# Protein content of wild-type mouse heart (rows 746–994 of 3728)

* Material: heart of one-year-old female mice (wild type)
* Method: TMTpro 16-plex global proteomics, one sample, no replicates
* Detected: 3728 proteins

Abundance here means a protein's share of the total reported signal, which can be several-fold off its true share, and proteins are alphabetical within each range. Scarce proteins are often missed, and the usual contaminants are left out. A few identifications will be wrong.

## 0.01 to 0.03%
* Aars1, Alanine--tRNA ligase, cytoplasmic [Q8BGQ7]
* Abcb8, Mitochondrial potassium channel ATP-binding subunit [Q9CXJ4]
* Acad8, Isobutyryl-CoA dehydrogenase, mitochondrial [Q9D7B6]
* Acp1, Low molecular weight phosphotyrosine protein phosphatase [Q9D358]
* Adrm1, Proteasomal ubiquitin receptor ADRM1 [Q9JKV1]
* Afg1l, AFG1-like ATPase [Q3V384]
* Agrn, Agrin [A2ASQ1]
* Aoc3, Amine oxidase [copper-containing] 3 [O70423]
* Ap3d1, AP-3 complex subunit delta-1 [O54774]
* Apoa2, Apolipoprotein A-II [P09813]
* Apob, Apolipoprotein B-100 [E9Q414]
* Apoc1, Apolipoprotein C-I [P34928]
* Apoe, Apolipoprotein E [P08226]
* Apoh, Beta-2-glycoprotein 1 [Q01339]
* Arpc1a, Actin-related protein 2/3 complex subunit 1A [Q9R0Q6]
* Arpc4, Actin-related protein 2/3 complex subunit 4 [P59999]
* Art3, Ecto-ADP-ribosyltransferase 3 [Q8R2G4]
* Aspn, Asporin [Q99MQ4]
* Asrgl1, Isoaspartyl peptidase/L-asparaginase [Q8C0M9]
* Atp2b4, Plasma membrane calcium-transporting ATPase 4 [Q6Q477]
* Bcam, Basal cell adhesion molecule [Q9R069]
* Bcap31, B-cell receptor-associated protein 31 [Q61335]
* Bckdhb, 2-oxoisovalerate dehydrogenase subunit beta, mitochondrial [Q6P3A8]
* Bin2, Bridging integrator 2 [D3Z6Q9]
* C4b, Complement C4-B [P01029]
* Camk2d, Calcium/calmodulin-dependent protein kinase type II subunit delta [Q6PHZ2]
* Capns1, Calpain small subunit 1 [O88456]
* Cbr4, 3-oxoacyl-[acyl-carrier-protein] reductase [Q91VT4]
* Cdc37, Hsp90 co-chaperone Cdc37 [Q61081]
* Cenpv, Centromere protein V [Q9CXS4]
* Cfb, Complement factor B [P04186]
* Chdh, Choline dehydrogenase, mitochondrial [Q8BJ64]
* Cmpk1, UMP-CMP kinase [Q9DBP5]
* Cnn2, Calponin-2 [Q08093]
* Col12a1, Collagen alpha-1(XII) chain [Q60847]
* Col3a1, Collagen alpha-1(III) chain [P08121]
* Comt, Catechol O-methyltransferase [O88587]
* Copb1, Coatomer subunit beta [Q9JIF7]
* Cops2, COP9 signalosome complex subunit 2 [P61202]
* Cops4, COP9 signalosome complex subunit 4 [O88544]
* Coq3, Ubiquinone biosynthesis O-methyltransferase, mitochondrial [Q8BMS4]
* Coq6, Ubiquinone biosynthesis monooxygenase COQ6, mitochondrial [Q8R1S0]
* Coq7, NADPH-dependent 3-demethoxyubiquinone 3-hydroxylase, mitochondrial [P97478]
* Cox6a2, Cytochrome c oxidase subunit 6A2, mitochondrial [P43023]
* Cpox, Oxygen-dependent coproporphyrinogen-III oxidase, mitochondrial [P36552]
* Cpt1a, Carnitine O-palmitoyltransferase 1, liver isoform [P97742]
* Csde1, Cold shock domain-containing protein E1 [Q91W50]
* Cyb5r3, NADH-cytochrome b5 reductase 3 [Q9DCN2]
* Dcps, m7GpppX diphosphatase [Q9DAR7]
* Ddost, Dolichyl-diphosphooligosaccharide--protein glycosyltransferase 48 kDa subunit [O54734]
* Dglucy, D-glutamate cyclase, mitochondrial [Q8BH86]
* Dhrs11, Dehydrogenase/reductase SDR family member 11 [Q3U0B3]
* Dhx9, ATP-dependent RNA helicase A [O70133]
* Dnpep, Aspartyl aminopeptidase [Q9Z2W0]
* Dync1li1, Cytoplasmic dynein 1 light intermediate chain 1 [Q8R1Q8]
* Dynll2, Dynein light chain 2, cytoplasmic [Q9D0M5]
* Echdc1, Ethylmalonyl-CoA decarboxylase [Q9D9V3]
* Echdc3, Enoyl-CoA hydratase domain-containing protein 3, mitochondrial [Q9D7J9]
* Ecpas, Proteasome adapter and scaffold protein ECM29 [Q6PDI5]
* Eef1b, Elongation factor 1-beta [O70251]
* Eftud2, 116 kDa U5 small nuclear ribonucleoprotein component [O08810]
* Eif2s2, Eukaryotic translation initiation factor 2 subunit 2 [Q99L45]
* Eif3c, Eukaryotic translation initiation factor 3 subunit C [Q8R1B4]
* Eif3l, Eukaryotic translation initiation factor 3 subunit L [Q8QZY1]
* Eif4a2, Eukaryotic initiation factor 4A-II [P10630]
* Eif4b, Eukaryotic translation initiation factor 4B [Q8BGD9]
* Eif5, Eukaryotic translation initiation factor 5 [P59325]
* Elob, Elongin-B [P62869]
* Eps15l1, Epidermal growth factor receptor substrate 15-like 1 [Q60902]
* Erlin2, Erlin-2 [Q8BFZ9]
* Erp29, Endoplasmic reticulum resident protein 29 [P57759]
* Etf1, Eukaryotic peptide chain release factor subunit 1 [Q8BWY3]
* F13a1, Coagulation factor XIII A chain [Q8BH61]
* Fahd1, Oxaloacetate tautomerase FAHD1, mitochondrial [Q8R0F8]
* Fis1, Mitochondrial fission 1 protein [Q9CQ92]
* Flot2, Flotillin-2 [Q60634]
* Ganab, Neutral alpha-glucosidase AB [Q8BHN3]
* Gja1, Gap junction alpha-1 protein [P23242]
* Glg1, Golgi apparatus protein 1 [Q61543]
* Gmpr, GMP reductase 1 [Q9DCZ1]
* Gmps, GMP synthase [glutamine-hydrolyzing] [Q3THK7]
* Grhpr, Glyoxylate reductase/hydroxypyruvate reductase [Q91Z53]
* Gss, Glutathione synthetase [P51855]
* Gstm5, Glutathione S-transferase Mu 5 [P48774]
* Gstm7, Glutathione S-transferase Mu 7 [Q80W21]
* H1-0, Histone H1.0 [P10922]
* H1-4, Histone H1.4 [P43274]
* H2bc26, Histone H2B type 3-B [Q8CGP0]
* Hagh, Hydroxyacylglutathione hydrolase, mitochondrial [Q99KB8]
* Hdgf, Hepatoma-derived growth factor [P51859]
* Hdhd2, Haloacid dehalogenase-like hydrolase domain-containing protein 2 [Q3UGR5]
* Hhatl, Protein-cysteine N-palmitoyltransferase HHAT-like protein [Q9D1G3]
* Hint1, Adenosine 5'-monophosphoramidase HINT1 [P70349]
* Hint2, Adenosine 5'-monophosphoramidase HINT2 [Q9D0S9]
* Hmga1, High mobility group protein HMG-I/HMG-Y [P17095]
* Hnrnpa3, Heterogeneous nuclear ribonucleoprotein A3 [Q8BG05]
* Hprt1, Hypoxanthine-guanine phosphoribosyltransferase [P00493]
* Hspa1a, Heat shock 70 kDa protein 1A [Q61696]
* Iqgap2, Ras GTPase-activating-like protein IQGAP2 [Q3UQ44]
* Itga1, Integrin alpha-1 [Q3V3R4]
* Itga2b, Integrin alpha-IIb [Q9QUM0]
* Itga6, Integrin alpha-6 [Q61739]
* Itpa, Inosine triphosphate pyrophosphatase [Q9D892]
* Kars1, Lysine--tRNA ligase [Q99MN1]
* Klkb1, Plasma kallikrein [P26262]
* L2hgdh, L-2-hydroxyglutarate dehydrogenase, mitochondrial [Q91YP0]
* Lars1, Leucine--tRNA ligase, cytoplasmic [Q8BMJ2]
* Lrpap1, Alpha-2-macroglobulin receptor-associated protein [P55302]
* Lrrc59, Leucine-rich repeat-containing protein 59 [Q922Q8]
* Macrod1, ADP-ribose glycohydrolase MACROD1 [Q922B1]
* Mapre2, Microtubule-associated protein RP/EB family member 2 [Q8R001]
* Mdp1, Magnesium-dependent phosphatase 1 [Q9D967]
* Mlycd, Malonyl-CoA decarboxylase, mitochondrial [Q99J39]
* Msra, Mitochondrial peptide methionine sulfoxide reductase [Q9D6Y7]
* Mt-Cyb, Cytochrome b [P00158]
* Mtch2, Mitochondrial carrier homolog 2 [Q791V5]
* Mtnd5, NADH-ubiquinone oxidoreductase chain 5 [P03921]
* Myo18a, Unconventional myosin-XVIIIa [Q9JMH9]
* Myo1b, Unconventional myosin-Ib [P46735]
* Myo1d, Unconventional myosin-Id [Q5SYD0]
* Nap1l4, Nucleosome assembly protein 1-like 4 [Q78ZA7]
* Ndufa11, NADH dehydrogenase [ubiquinone] 1 alpha subcomplex subunit 11 [Q9D8B4]
* Nfs1, Cysteine desulfurase [Q9Z1J3]
* Nsfl1c, NSFL1 cofactor p47 [Q9CZ44]
* Numa1, Nuclear mitotic apparatus protein 1 [E9Q7G0]
* Osbp, Oxysterol-binding protein 1 [Q3B7Z2]
* P01864, Ig gamma-2A chain C region secreted form
* Pa2g4, Proliferation-associated protein 2G4 [P50580]
* Pacsin2, Protein kinase C and casein kinase substrate in neurons protein 2 [Q9WVE8]
* Pafah1b1, Platelet-activating factor acetylhydrolase IB subunit beta [P63005]
* Pak2, Serine/threonine-protein kinase PAK 2 [Q8CIN4]
* Pals2, Protein PALS2 [Q9JLB0]
* Pdk1, [Pyruvate dehydrogenase (acetyl-transferring)] kinase isozyme 1, mitochondrial [Q8BFP9]
* Pdlim1, PDZ and LIM domain protein 1 [O70400]
* Pgm2, Phosphopentomutase [Q7TSV4]
* Pgp, Glycerol-3-phosphate phosphatase [Q8CHP8]
* Pi4ka, Phosphatidylinositol 4-kinase alpha [E9Q3L2]
* Pitpna, Phosphatidylinositol transfer protein alpha isoform [P53810]
* Pitrm1, Presequence protease, mitochondrial [Q8K411]
* Ppp1r12a, Protein phosphatase 1 regulatory subunit 12A [Q9DBR7]
* Ppp1r12b, Protein phosphatase 1 regulatory subunit 12B [Q8BG95]
* Prelp, Prolargin [Q9JK53]
* Prkag1, 5'-AMP-activated protein kinase subunit gamma-1 [O54950]
* Prmt1, Protein arginine N-methyltransferase 1 [Q9JIF0]
* Prpf8, Pre-mRNA-processing-splicing factor 8 [Q99PV0]
* Prph, Peripherin [P15331]
* Prps2, Ribose-phosphate pyrophosphokinase 2 [Q9CS42]
* Psmb1, Proteasome subunit beta type-1 [O09061]
* Psmd12, 26S proteasome non-ATPase regulatory subunit 12 [Q9D8W5]
* Psmd4, 26S proteasome non-ATPase regulatory subunit 4 [O35226]
* Psmd6, 26S proteasome non-ATPase regulatory subunit 6 [Q99JI4]
* Ptges2, Prostaglandin E synthase 2 [Q8BWM0]
* Ptges3, Prostaglandin E synthase 3 [Q9R0Q7]
* Ptgr3, Prostaglandin reductase-3 [Q8BGC4]
* Ptpa, Serine/threonine-protein phosphatase 2A activator [P58389]
* Qars1, Glutamine--tRNA ligase [Q8BML9]
* Rab14, Ras-related protein Rab-14 [Q91V41]
* Rab2a, Ras-related protein Rab-2A [P53994]
* Rab5a, Ras-related protein Rab-5A [Q9CQD1]
* Rab6a, Ras-related protein Rab-6A [P35279]
* Rac1, Ras-related C3 botulinum toxin substrate 1 [P63001]
* Rad23a, UV excision repair protein RAD23 homolog A [P54726]
* Rad23b, UV excision repair protein RAD23 homolog B [P54728]
* Ranbp1, Ran-specific GTPase-activating protein [P34022]
* Rbmx, RNA-binding motif protein, X chromosome [Q9WV02]
* Rhoa, Transforming protein RhoA [Q9QUI0]
* Rpl10, Large ribosomal subunit protein uL16 [Q6ZWV3]
* Rpl10a, Large ribosomal subunit protein uL1 [P53026]
* Rpl12, Large ribosomal subunit protein uL11 [P35979]
* Rpl21, Large ribosomal subunit protein eL21 [O09167]
* Rpl26, Large ribosomal subunit protein uL24 [P61255]
* Rpl29, Large ribosomal subunit protein eL29 [P47915]
* Rpl3, Large ribosomal subunit protein uL3 [P27659]
* Rpl31, Large ribosomal subunit protein eL31 [P62900]
* Rpl4, Large ribosomal subunit protein uL4 [Q9D8E6]
* Rpl6, Large ribosomal subunit protein eL6 [P47911]
* Rpl9, Large ribosomal subunit protein uL6 [P51410]
* Rplp1, Large ribosomal subunit protein P1 [P47955]
* Rplp2, Large ribosomal subunit protein P2 [P99027]
* Rps10, Small ribosomal subunit protein eS10 [P63325]
* Rps23, Small ribosomal subunit protein uS12 [P62267]
* Rps6ka3, Ribosomal protein S6 kinase alpha-3 [P18654]
* Rras, Ras-related protein R-Ras [P10833]
* Rtn4ip1, NAD(P)H oxidoreductase RTN4IP1, mitochondrial [Q924D0]
* RTRAF, RNA transcription, translation and transport factor protein [Q9CQE8]
* Ruvbl1, RuvB-like 1 [P60122]
* Sacm1l, Phosphatidylinositol-3-phosphatase SAC1 [Q9EP69]
* Sccpdh, Saccharopine dehydrogenase-like oxidoreductase [Q8R127]
* Sec23a, Protein transport protein Sec23A [Q01405]
* Septin2, Septin-2 [P42208]
* Sf3b3, Splicing factor 3B subunit 3 [Q921M3]
* Sgca, Alpha-sarcoglycan [P82350]
* Sgcg, Gamma-sarcoglycan [P82348]
* Sh3bgrl, Adapter Sh3bgrl [Q9JJU8]
* Sirt5, NAD-dependent protein deacylase sirtuin-5, mitochondrial [Q8K2C6]
* Skp1, S-phase kinase-associated protein 1 [Q9WTX5]
* Smarcc2, SWI/SNF complex subunit SMARCC2 [Q6PDG5]
* Smc1a, Structural maintenance of chromosomes protein 1A [Q9CU62]
* Smc3, Structural maintenance of chromosomes protein 3 [Q9CW03]
* Sncg, Gamma-synuclein [Q9Z0F7]
* Snx2, Sorting nexin-2 [Q9CWK8]
* Snx6, Sorting nexin-6 [Q6P8X1]
* Sri, Sorcin [Q6P069]
* Srsf7, Serine/arginine-rich splicing factor 7 [Q8BL97]
* Strap, Serine-threonine kinase receptor-associated protein [Q9Z1Z2]
* Syne1, Nesprin-1 [Q6ZWR6]
* Tardbp, TAR DNA-binding protein 43 [Q921F2]
* Tecr, Very-long-chain enoyl-CoA reductase [Q9CY27]
* Tfam, Transcription factor A, mitochondrial [P40630]
* Tgfbi, Transforming growth factor-beta-induced protein ig-h3 [P82198]
* Thop1, Thimet oligopeptidase [Q8C1A5]
* Timm50, Mitochondrial import inner membrane translocase subunit TIM50 [Q9D880]
* Tinagl1, Tubulointerstitial nephritis antigen-like [Q99JR5]
* Tmed10, Transmembrane emp24 domain-containing protein 10 [Q9D1D4]
* Tnpo1, Transportin-1 [Q8BFY9]
* Tpr, Nucleoprotein TPR [F6ZDS4]
* Tsfm, Elongation factor Ts, mitochondrial [Q9CZR8]
* Ttc38, Tetratricopeptide repeat protein 38 [A3KMP2]
* Tuba8, Tubulin alpha-8 chain [Q9JJZ2]
* Tubb1, Tubulin beta-1 chain [A2AQ07]
* Txlnb, Beta-taxilin [Q8VBT1]
* Txndc5, Thioredoxin domain-containing protein 5 [Q91W90]
* Ubap2l, Ubiquitin-associated protein 2-like [Q80X50]
* Ube2l3, Ubiquitin-conjugating enzyme E2 L3 [P68037]
* Ube2m, NEDD8-conjugating enzyme Ubc12 [P61082]
* Ube2v1, Ubiquitin-conjugating enzyme E2 variant 1 [Q9CZY3]
* Uso1, General vesicular transport factor p115 [Q9Z1Z0]
* Usp9x, Ubiquitin carboxyl-terminal hydrolase 9X [P70398]
* Vapa, Vesicle-associated membrane protein-associated protein A [Q9WV55]
* Vwf, von Willebrand factor [Q8CIZ8]
* Xpnpep1, Xaa-Pro aminopeptidase 1 [Q6P1B1]
* Xpo1, Exportin-1 [Q6P5F9]

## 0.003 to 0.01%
* Abcb7, Iron-sulfur clusters transporter ABCB7, mitochondrial [Q61102]
* Acad11, Acyl-CoA dehydrogenase family member 11 [Q80XL6]
* Add3, Gamma-adducin [Q9QYB5]
* Agpat3, 1-acyl-sn-glycerol-3-phosphate acyltransferase gamma [Q9D517]
* Cand2, Cullin-associated NEDD8-dissociated protein 2 [Q6ZQ73]
* Coasy, Bifunctional coenzyme A synthase [Q9DBL7]
* Ctbp1, C-terminal-binding protein 1 [O88712]
* Hdgfl2, Hepatoma-derived growth factor-related protein 2 [Q3UMU9]
* Lactb, Serine beta-lactamase-like protein LACTB, mitochondrial [Q9EP89]
* Lasp1, LIM and SH3 domain protein 1 [Q61792]
* Lima1, LIM domain and actin-binding protein 1 [Q9ERG0]
* Ptpn11, Tyrosine-protein phosphatase non-receptor type 11 [P35235]
* Reep5, Receptor expression-enhancing protein 5 [Q60870]
* Ruvbl2, RuvB-like 2 [Q9WTM5]
* Sf3b1, Splicing factor 3B subunit 1 [Q99NB9]
* Tmed2, Transmembrane emp24 domain-containing protein 2 [Q9R0Q3]
* Uba3, NEDD8-activating enzyme E1 catalytic subunit [Q8C878]